Proteins co-purifying with mCherry-tagged Drosha (DRSH-1) from adult Caenorhabditis elegans

Drosha (DRSH-1 in worms) is the nuclear ribonuclease that, together with its RNA-binding partner Pasha (PASH-1, DGCR8 in mammals), forms the Microprocessor, which cuts the hairpin out of primary microRNA transcripts. An mCherry tag was added to the endogenous drsh-1 gene by genome editing. Lysates of whole gravid adult worms were incubated with anti-RFP beads, and the captured proteins were compared with the same pull-down from untagged wild-type N2 worms.

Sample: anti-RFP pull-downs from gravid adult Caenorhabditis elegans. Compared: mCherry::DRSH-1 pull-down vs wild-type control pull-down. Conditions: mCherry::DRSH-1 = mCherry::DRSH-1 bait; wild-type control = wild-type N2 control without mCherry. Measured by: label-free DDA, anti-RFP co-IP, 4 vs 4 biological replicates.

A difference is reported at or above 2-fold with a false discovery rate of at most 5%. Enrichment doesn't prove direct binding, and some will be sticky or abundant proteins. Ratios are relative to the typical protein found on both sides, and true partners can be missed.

Of 1709 proteins tested, 21 were enriched.

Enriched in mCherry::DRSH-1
drsh-1, Ribonuclease 3 [O01326]: 740-fold
adh-1, Alcohol dehydrogenase 1 [Q17334]: 20-fold
acs-2, Medium-chain acyl-CoA ligase ACSF2, mitochondrial [O18693]: 12-fold
pash-1, DRBM domain-containing protein [U4PRH5]: 9.9-fold
stha-3, Conserved secreted protein [Q9XWS6]: 4.2-fold
eif-1.a, Eukaryotic translation initiation factor 4C [Q9TXU7]: 4-fold
cav-1, Caveolin-1 [Q94051]: 3.7-fold
cyn-7, Peptidyl-prolyl cis-trans isomerase 7 [P52015]: 3.6-fold
sec-24.2, Yeast SEC homolog [Q23368]: 2.7-fold
asp-6, Aspartic protease 6 [O01530]: 2.7-fold
C08F11.12/Y45F10C.2, UPF0375 protein C08F11.12 [Q9U3R0]: 2.6-fold
ule-5, Uterine Lumin Expressed/locailized [Q9XWT3]: 2.6-fold
CELE_T05F1.2, F-box associated domain-containing protein [Q9XUR4]: 2.6-fold
ubr-4, UBR-type domain-containing protein [O01808]: 2.5-fold
unc-61, Septin [Q9U277]: 2.5-fold
ule-4, UPF0375 protein ule-4 [O62053]: 2.2-fold
icl-1, Bifunctional glyoxylate cycle protein [Q10663]: 2.2-fold
hphd-1, Hydroxyacid-oxoacid transhydrogenase, mitochondrial [Q9U2M4]: 2.2-fold
C01G6.3, Lipoprotein [Q17572]: 2.2-fold
rsp-3, Probable splicing factor, arginine/serine-rich 3 [Q9NEW6]: 2.2-fold
pgp-3, Multidrug resistance protein pgp-3 [P34713]: 2.1-fold

Apart from the bait itself, PASH-1, the expected Microprocessor partner, is enriched about 10-fold, behind adh-1 and acs-2. The other enriched proteins rise roughly 2- to 20-fold and have no shared function related to microRNA processing, so many are probably background binders or weak, transient contacts rather than stable complex members.